APOL2 – Apolipoprotein L2, Homo sapiens [Q9BQE5] (entries 1 to 290 of 872)

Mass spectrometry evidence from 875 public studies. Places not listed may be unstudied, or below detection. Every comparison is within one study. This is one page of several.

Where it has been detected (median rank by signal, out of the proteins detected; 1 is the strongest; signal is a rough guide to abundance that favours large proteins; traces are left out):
K029A cells [rank 220 of 6600 (1 study)]
OPM-2 cells [rank 260 of 8100 (1 study)]
CHME3 cells [rank 220 of 3800 (1 study)]
JJN-3 cells [rank 330 of 8400 (1 study)]
LP-1 cells [rank 450 of 8100 (1 study)]
circulating osteoprogenitor cells [rank 270 of 2900 (1 study)]
RMG-1 cells [rank 280 of 2500 (1 study)]
hepatic stellate cells [rank 460 of 6400 (1 study)]
CD4+ CAR-T cells [rank 430 of 5100 (1 study)]
HMC3 cells [rank 600 of 8100 (2 studies, 540 to 660)]
Calu-3 cells (Homo sapiens with Severe acute respiratory syndrome coronavirus 2) [rank 590 of 7400 (4 studies, 450 to 1000)]
liver spheroids [rank 450 of 3700 (2 studies, 420 to 490)]
myocardium [rank 400 of 2800 (1 study)]
LX-2 cells [rank 660 of 7300 (2 studies, 470 to 860)]
Calu-3 cells [rank 680 of 7400 (2 studies, 530 to 840)]
cardiac fibroblasts [rank 500 of 3900 (1 study)]
fibroblasts (Homo sapiens with Human betaherpesvirus 5) [rank 680 of 6900 (1 study)]
SGBS preadipocytes [rank 440 of 2600 (1 study)]
foreskin fibroblasts [rank 740 of 7200 (1 study)]
proximal tubular epithelial cells [rank 730 of 6400 (1 study)]
HFF-1 cells (Homo sapiens with Human betaherpesvirus 5) [rank 660 of 5100 (1 study)]
SCC-25 cells [rank 560 of 3300 (1 study)]
pericytes (Homo sapiens with Human immunodeficiency virus 1 with Severe acute respiratory syndrome coronavirus 2) [rank 810 of 6500 (1 study)]
Hs 578T cells [rank 800 of 5800 (1 study)]
gingival fibroblasts (Homo sapiens with Human alphaherpesvirus 1) [rank 760 of 5200 (1 study)]
macrophages [rank 640 of 3600 (2 studies, 560 to 720)]
bone marrow plasma cells [rank 750 of 4900 (2 studies, 660 to 840)]
pericytes (Homo sapiens with Severe acute respiratory syndrome coronavirus 2) [rank 890 of 6500 (1 study)]
cholangiocytes [rank 960 of 7500 (1 study)]
hepatocyte spheroids [rank 630 of 3200 (3 studies, 560 to 720)]
kidney tubular epithelial cells [rank 1100 of 9200 (1 study)]
valve interstitial cells [rank 980 of 7600 (1 study)]
JHOC-5 cells [rank 960 of 6900 (2 studies, 450 to 1500)]
A-498 cells [rank 870 of 5300 (2 studies, 500 to 1200)]
osteoblasts [rank 1000 of 7100 (1 study)]
liver sinusoidal endothelial cells [rank 1000 of 6800 (1 study)]
OE33 cells [rank 850 of 4600 (2 studies, 610 to 1100)]
urothelial tumor cells [rank 780 of 3700 (1 study)]
brown adipocytes [rank 710 of 3100 (1 study)]
SK-MEL-28 cells [rank 1100 of 7000 (2 studies, 910 to 1300)]
hepatocytes [rank 780 of 3500 (7 studies, 720 to 950)]
tumor interstitial fluid [rank 630 of 2200 (1 study)]
SaOS-2 cells [rank 980 of 5400 (2 studies, 840 to 1100)]
prefrontal cortex [rank 950 of 5000 (2 studies, 550 to 1400)]
head and neck squamous cell carcinoma tumor [rank 1300 of 9200 (1 study)]
HPAF-II cells [rank 700 of 2700 (3 studies, 570 to 750)]
SKOV3-IP1 cells [rank 1100 of 6300 (1 study)]
pancreatic cancer cell lines [rank 820 of 3500 (1 study)]
urothelial cells [rank 1200 of 7500 (1 study)]
urothelial tumoroids [rank 860 of 3800 (1 study)]
cultured cancer cells [rank 1300 of 8300 (1 study)]
CD4+ T cells [rank 1200 of 7700 (3 studies, 790 to 1800)]
A549-ACE2 cells (Homo sapiens with Severe acute respiratory syndrome-related coronavirus) [rank 1100 of 5700 (1 study)]
pericytes [rank 1100 of 6500 (1 study)]
nasal mucosa [rank 900 of 4000 (1 study)]
QH cells [rank 860 of 3500 (1 study)]
liver microtissues [rank 530 of 1300 (1 study)]
MCF7-TR cells [rank 820 of 3100 (1 study)]
oral squamous cell carcinoma tissue [rank 610 of 1700 (1 study)]
OV231 cells [rank 1300 of 7200 (1 study)]
bone marrow mesenchymal stem cells [rank 940 of 4000 (3 studies, 630 to 1800)]
retinal pigment epithelium [rank 1300 of 7100 (1 study)]
meibomian gland carcinoma cells [rank 940 of 3800 (1 study)]
urothelial cells (Homo sapiens with BK polyomavirus) [rank 1300 of 7500 (1 study)]
monocyte-derived macrophages [rank 910 of 3400 (11 studies, middle half 540 to 1400)]
microglia [rank 1300 of 7200 (1 study)]
primary hepatocytes [rank 1100 of 4900 (3 studies, 760 to 1300)]
bone marrow stromal stem cells [rank 950 of 3700 (1 study)]
pancreatic tumor [rank 1400 of 7600 (3 studies, 1200 to 2200)]
blastocyst [rank 1200 of 5800 (1 study)]
ovarian carcinoma [rank 1100 of 4400 (1 study)]
cardiac organoids [rank 1300 of 6600 (1 study)]
SNU-423 cells [rank 1300 of 6600 (1 study)]
AC16 cells [rank 1300 of 6500 (2 studies, 1300 to 1400)]
MM.1S cells [rank 1200 of 5400 (7 studies, 1100 to 1700)]
NCI-H1975 cells [rank 1300 of 5500 (2 studies, 1100 to 1400)]
dermal lymphatic endothelial cells [rank 1200 of 4600 (1 study)]
renal proximal tubular epithelial cells [rank 1500 of 7500 (1 study)]
nasal epithelium ALI culture (Homo sapiens with Severe acute respiratory syndrome coronavirus 2) [rank 1200 of 4300 (1 study)]
HPNE cells [rank 1200 of 4900 (1 study)]
RCC4 cells [rank 1400 of 6300 (1 study)]
THP-1 cells (Homo sapiens with Mycobacterium marinum) [rank 980 of 3100 (1 study)]
tumor [rank 1400 of 6200 (1 study)]
UMRC-2 cells [rank 880 of 2400 (1 study)]
MUTZ-3 cells [rank 1200 of 4200 (1 study)]
melanoma [rank 1600 of 7300 (3 studies, 1400 to 1600)]
CD8+ CAR-T cells [rank 1500 of 6400 (1 study)]
renal proximal tubular epithelial cells (Homo sapiens with BK polyomavirus) [rank 1600 of 7500 (1 study)]
SK-OV-3 cells [rank 1100 of 3900 (5 studies, 620 to 1800)]
podocytes [rank 950 of 2700 (2 studies, 550 to 1300)]
H1975 cells [rank 1000 of 3000 (1 study)]
RPMI-8226 cells [rank 1400 of 6200 (2 studies, 1400 to 1500)]
OCI-Ly1 cells [rank 1600 of 7900 (1 study)]
amniotic fluid cells [rank 960 of 2700 (1 study)]
MRC-5 cells [rank 1400 of 5900 (1 study)]
bone marrow mesenchymal progenitor cells [rank 1100 of 3500 (1 study)]
perirhinal cortex [rank 1300 of 4900 (1 study)]
CFPAC-1 cells [rank 890 of 2200 (2 studies, 800 to 980)]
mesenchymal stem cells [rank 1500 of 6300 (3 studies, 760 to 2000)]
activated CD4+ T cells [rank 1100 of 3400 (1 study)]
liver [rank 1300 of 4800 (18 studies, middle half 1000 to 1500)]
Hs 766T cells [rank 960 of 2400 (2 studies, 880 to 1000)]
451Lu cells [rank 1200 of 4000 (1 study)]
cultured adipocytes [rank 1500 of 6000 (1 study)]
astrocytes (Homo sapiens with Severe acute respiratory syndrome coronavirus 2) [rank 1500 of 5600 (1 study)]
glioblastoma stem cells [rank 1000 of 2500 (1 study)]
H1944 cells [rank 1000 of 2700 (1 study)]
adipose-derived stem cells [rank 1100 of 3100 (1 study)]
small intestine epithelium [rank 610 of 890 (1 study)]
bone marrow mesenchymal stromal cells [rank 1400 of 4800 (2 studies, 1100 to 1800)]
MRC-5 cells (Homo sapiens with Simian adenovirus Y25 with Severe acute respiratory syndrome coronavirus 2) [rank 1600 of 5900 (1 study)]
temporal cortex [rank 1400 of 4800 (2 studies, 1200 to 1700)]
MDA-MB-435 cells [rank 930 of 2000 (1 study)]
synovial fibroblasts [rank 1300 of 4100 (2 studies, 930 to 1700)]
T cells [rank 1300 of 4000 (5 studies, 960 to 1900)]
germinal vesicle oocytes [rank 1600 of 6000 (1 study)]
induced regulatory T cells [rank 1200 of 3500 (1 study)]
nasal epithelium ALI culture [rank 1400 of 4300 (1 study)]
WI-38 cells [rank 1100 of 2500 (1 study)]
lymphoma cell lines [rank 2000 of 9100 (1 study)]
pancreatic stroma [rank 950 of 2000 (1 study)]
glioblastoma cells [rank 1500 of 4800 (6 studies, 930 to 3000)]
cancer-associated fibroblasts [rank 1700 of 6700 (2 studies, 1600 to 1900)]
HUVEC [rank 1700 of 6300 (6 studies, 1300 to 4900)]
A549 cells (Homo sapiens with Influenza A virus) [rank 1800 of 7100 (4 studies, 1100 to 2000)]
kidney tubules [rank 1500 of 5000 (1 study)]
jejunal enterocytes [rank 1700 of 6200 (1 study)]
craniopharyngioma [rank 1300 of 3600 (1 study)]
pleura [rank 1600 of 5500 (1 study)]
MOLT-4 cells [rank 1600 of 5600 (2 studies, 1400 to 1800)]
ovarian tumor [rank 1800 of 7300 (3 studies, 1200 to 2300)]
EGI-1 cells [rank 1600 of 5800 (1 study)]
IMR-90 cells [rank 1900 of 7500 (1 study)]
A549-ACE2 cells (Homo sapiens with Severe acute respiratory syndrome coronavirus 2) [rank 1600 of 5700 (3 studies, 1400 to 3400)]
CA1 region of hippocampus [rank 1600 of 5300 (1 study)]
lung [rank 1500 of 4700 (7 studies, 390 to 1700)]
cerebral cortex [rank 1600 of 5500 (5 studies, 1300 to 3200)]
lung microvascular endothelial cells [rank 1500 of 4600 (1 study)]
coronary artery smooth muscle cells [rank 1400 of 4000 (1 study)]
HepaRG cells [rank 1000 of 2200 (3 studies, 950 to 1100)]
hTERT RPE-1 cells [rank 2000 of 7800 (2 studies, 1300 to 2600)]
RD cells [rank 2000 of 7700 (2 studies, 1900 to 2000)]
synovial membrane [rank 1900 of 7000 (1 study)]
N/TERT-1 keratinocytes [rank 1900 of 6900 (1 study)]
SCC61 cells [rank 1300 of 3300 (1 study)]
interventricular septum [rank 1700 of 5400 (1 study)]
1321N1 cells [rank 2400 of 11000 (1 study)]
pancreatic neuroendocrine neoplasm [rank 1900 of 7000 (1 study)]
left ventricle myocardium [rank 1200 of 2800 (1 study)]
bronchial epithelial cells [rank 1400 of 3700 (3 studies, 880 to 2000)]
epithelium overlying fibroblastic foci [rank 1200 of 2500 (1 study)]
colon submucosa/wall [rank 1300 of 3000 (1 study)]
astrocytes (Homo sapiens with Human immunodeficiency virus 1 with Severe acute respiratory syndrome coronavirus 2) [rank 1700 of 5600 (1 study)]
astrocytes [rank 1600 of 4800 (2 studies, 950 to 2200)]
HCC827 cells [rank 1500 of 4500 (2 studies, 620 to 2500)]
RPTEC/TERT1 cells [rank 1300 of 3300 (2 studies, 1200 to 1500)]
visceral adipose tissue [rank 1000 of 2000 (2 studies, 980 to 1100)]
dermal fibroblasts [rank 1700 of 5300 (10 studies, middle half 1400 to 2100)]
lung adenocarcinoma cells [rank 2000 of 7100 (2 studies, 1800 to 2100)]
adipocytes [rank 1400 of 3700 (2 studies, 1300 to 1600)]
iPSC-derived cardioids [rank 1600 of 4600 (1 study)]
A549-ACE2 cells [rank 1800 of 5700 (3 studies, 1500 to 3500)]
glomeruli [rank 1500 of 3800 (2 studies, 1100 to 2000)]
Caki-2 cells [rank 1400 of 3300 (1 study)]
BJ-5ta cells [rank 2000 of 6400 (1 study)]
KMS-34 cells [rank 1700 of 4700 (1 study)]
iPSC-derived macrophages [rank 1700 of 4500 (4 studies, 600 to 4100)]
mitral valve [rank 1300 of 3000 (1 study)]
bronchial epithelial cells (Homo sapiens with Severe acute respiratory syndrome coronavirus 2) [rank 1800 of 5400 (1 study)]
3D bone model [rank 1400 of 3300 (1 study)]
intervertebral disc (Homo sapiens with Mycobacterium tuberculosis) [rank 930 of 1400 (1 study)]
monocyte-derived mature dendritic cells (Homo sapiens with Human alphaherpesvirus 2) [rank 1600 of 3900 (1 study)]
H226 cells [rank 1400 of 3100 (1 study)]
SW1710 cells [rank 1300 of 2500 (1 study)]
Tig120 fibroblasts [rank 1500 of 3500 (1 study)]
LS1034 cells [rank 2200 of 7900 (1 study)]
SW1990 cells [rank 2100 of 7000 (1 study)]
breast tumor [rank 1500 of 3700 (4 studies, 920 to 2200)]
iPSC-derived astrocytes (Homo sapiens with JC polyomavirus) [rank 2200 of 7600 (1 study)]
skeletal muscle myotubes [rank 1500 of 3600 (1 study)]
BT-549 cells [rank 2100 of 7000 (3 studies, 2000 to 2300)]
brain [rank 1800 of 4700 (5 studies, 860 to 2900)]
olfactory neuroepithelial cells [rank 1400 of 2900 (1 study)]
glomerulus [rank 1100 of 1800 (5 studies, 560 to 2000)]
heart left ventricle [rank 2100 of 6800 (2 studies, 1700 to 2500)]
T24 cells [rank 1400 of 3000 (3 studies, 1300 to 4600)]
hTERT-BJ-5ta fibroblasts [rank 1200 of 2300 (1 study)]
aortic valve [rank 1600 of 3800 (1 study)]
monocyte-derived mature dendritic cells (Homo sapiens with Human alphaherpesvirus 1) [rank 1600 of 3900 (1 study)]
dental pulp stem cells [rank 1700 of 4400 (1 study)]
low-grade serous ovarian carcinoma cell lines [rank 1900 of 5500 (1 study)]
iPSC-derived retinal pigment epithelium [rank 2300 of 7600 (1 study)]
mature monocyte-derived dendritic cells (Homo sapiens with human herpesvirus 2) [rank 1600 of 3800 (1 study)]
HFFF-TERT fibroblasts (Homo sapiens with human cytomegalovirus) [rank 2200 of 7300 (1 study)]
exocrine pancreas parenchyma [rank 1300 of 2500 (1 study)]
oral squamous cell carcinoma [rank 1800 of 4600 (1 study)]
A431 cells [rank 2400 of 7900 (3 studies, 980 to 2700)]
hCMEC/D3 cells [rank 2000 of 5500 (2 studies, 910 to 3000)]
tumor-associated macrophages [rank 1800 of 4700 (2 studies, 1100 to 2500)]
entorhinal cortex [rank 1800 of 4800 (1 study)]
KGN cells [rank 1700 of 4100 (3 studies, 1100 to 2600)]
bladder cancer cell lines [rank 1900 of 4900 (1 study)]
SNU-387 cells [rank 2100 of 6300 (2 studies, 1200 to 3100)]
kidney cortex [rank 2100 of 6200 (1 study)]
esophagus [rank 2100 of 5800 (3 studies, 1200 to 4200)]
Ewing sarcoma cells [rank 2300 of 7300 (1 study)]
melanoma tumor [rank 1400 of 2700 (1 study)]
bronchial epithelial cells (Homo sapiens with Severe acute respiratory syndrome-related coronavirus) [rank 2000 of 5400 (1 study)]
MNT-1 cells [rank 2100 of 5800 (2 studies, 1800 to 2400)]
RPE1 cells [rank 1900 of 4600 (3 studies, 1400 to 2500)]
AC16 cells (Homo sapiens with Severe acute respiratory syndrome coronavirus 2) [rank 1800 of 4400 (1 study)]
lung tumor [rank 2000 of 5100 (4 studies, 1200 to 2300)]
heart [rank 1800 of 4200 (3 studies, 730 to 2300)]
U2OS cells [rank 2000 of 5000 (19 studies, middle half 1500 to 2400)]
monocyte-derived mature dendritic cells [rank 1700 of 3900 (1 study)]
motor cortex [rank 1500 of 3000 (1 study)]
ERα-CALUX cells [rank 1900 of 4700 (1 study)]
SiHa cells (Homo sapiens with Human papillomavirus type 16) [rank 1700 of 3900 (1 study)]
mesangial cells [rank 2300 of 6800 (1 study)]
Ramos cells [rank 2300 of 6600 (3 studies, 2100 to 3000)]
HepAD38 cells [rank 1800 of 4400 (1 study)]
KG-1a cells [rank 2200 of 6000 (1 study)]
U251 cells [rank 2100 of 5400 (3 studies, 1700 to 2200)]
jejunal mucosa [rank 2200 of 6400 (1 study)]
liver metastasis [rank 2400 of 7000 (1 study)]
sensorimotor cortex [rank 1600 of 3200 (1 study)]
MD55A3 cells [rank 2500 of 7700 (1 study)]
BLM cells [rank 2500 of 7700 (1 study)]
SK-HEP-1 cells [rank 1700 of 3600 (1 study)]
rectal cancer [rank 1800 of 4000 (1 study)]
Flp-In 293 cells [rank 2500 of 7700 (1 study)]
DAOY cells [rank 2200 of 5900 (2 studies, 1600 to 2800)]
thyroid gland [rank 1800 of 4100 (2 studies, 1400 to 2200)]
skin [rank 1800 of 4100 (4 studies, 1400 to 2300)]
bronchoalveolar lavage fluid [rank 1900 of 4600 (1 study)]
SeAx cells [rank 1700 of 3500 (1 study)]
frontal cortex [rank 1800 of 3900 (4 studies, 1200 to 2300)]
midbrain organoids [rank 2300 of 6300 (1 study)]
skeletal muscle [rank 1600 of 2900 (4 studies, 1100 to 1700)]
iPSC-derived astrocytes [rank 2400 of 6800 (4 studies, 1500 to 4600)]
osteosarcoma cells [rank 2400 of 7100 (1 study)]
HFFF2 cells (Homo sapiens with Human betaherpesvirus 5) [rank 2400 of 6800 (1 study)]
hippocampus [rank 1900 of 4200 (3 studies, 1800 to 2100)]
subcutaneous adipose tissue [rank 1800 of 3900 (3 studies, 1000 to 2000)]
pancreatic stellate cells [rank 1900 of 4200 (1 study)]
CD34+ hematopoietic stem/progenitor cells [rank 2400 of 7000 (1 study)]
HepG2 cells [rank 2200 of 5800 (19 studies, middle half 1800 to 3200)]
brainstem [rank 1800 of 4000 (1 study)]
SNU-C5 cells (Homo sapiens with Escherichia coli) [rank 2800 of 9100 (1 study)]
ileum [rank 1700 of 3500 (1 study)]
substantia nigra [rank 2100 of 5000 (2 studies, 1700 to 2500)]
brain microvascular endothelial cells [rank 2000 of 4900 (5 studies, 1800 to 2300)]
metastatic pancreatic ductal adenocarcinoma tumor [rank 2400 of 7000 (1 study)]
SD-1 cells [rank 2200 of 5700 (1 study)]
HCCLM3 cells [rank 2200 of 5800 (1 study)]
skeletal muscle fibers [rank 1600 of 2800 (2 studies, 1200 to 1900)]
1BR3-hTERT cells [rank 2500 of 7400 (1 study)]
AGS cells [rank 2100 of 5300 (3 studies, 1900 to 2200)]
fibroblasts [rank 2500 of 7000 (4 studies, 1100 to 4000)]
luminal progenitor cells [rank 2300 of 5800 (1 study)]
adrenal gland [rank 2500 of 6900 (2 studies, 1300 to 3600)]
myospheres [rank 1500 of 2500 (1 study)]
OV81.2 cells [rank 2500 of 7200 (1 study)]
CD8+ T cell clones [rank 1600 of 2800 (1 study)]
coronary artery endothelial cells [rank 2100 of 4700 (3 studies, 1600 to 2200)]
NCI-H1568 cells [rank 2500 of 7200 (1 study)]
pancreatic islets [rank 2300 of 5800 (2 studies, 2200 to 2300)]
ARPE-19 cells [rank 2500 of 6600 (2 studies, 2200 to 2700)]
Caco-2 cells [rank 2600 of 7400 (1 study)]
Huh1 cells [rank 2300 of 5900 (2 studies, 1900 to 2800)]
occipital cortex [rank 1900 of 3800 (1 study)]
anterior lens capsule [rank 2200 of 5500 (1 study)]
tumor pericytes [rank 2300 of 5600 (1 study)]
granulosa cells [rank 1900 of 4000 (4 studies, 1700 to 2900)]
olfactory mucosa [rank 1800 of 3300 (1 study)]
HFF-1 cells [rank 2200 of 5400 (3 studies, 1700 to 2400)]
induced hepatocytes [rank 2300 of 5900 (1 study)]
honeycomb cyst airway [rank 1800 of 3500 (1 study)]
A549 cells (Homo sapiens with Influenza B virus) [rank 2300 of 5300 (1 study)]
sonicate fluid [rank 1600 of 2700 (1 study)]
SUM159PT cells [rank 2300 of 5600 (5 studies, 1400 to 3100)]
keratinocytes [rank 2000 of 4000 (2 studies, 1500 to 2400)]
A549 cells [rank 2600 of 7100 (20 studies, middle half 1400 to 3100)]
appendix [rank 1400 of 2000 (1 study)]
HPDE cells [rank 1600 of 2500 (1 study)]
OECM-1 cells [rank 2500 of 6700 (1 study)]
pancreatic tumor epithelium [rank 1800 of 3200 (1 study)]
ACHN cells [rank 1800 of 3400 (1 study)]
BT-20 cells [rank 2800 of 8100 (1 study)]
high-grade glioma [rank 1800 of 3500 (2 studies, 1500 to 2200)]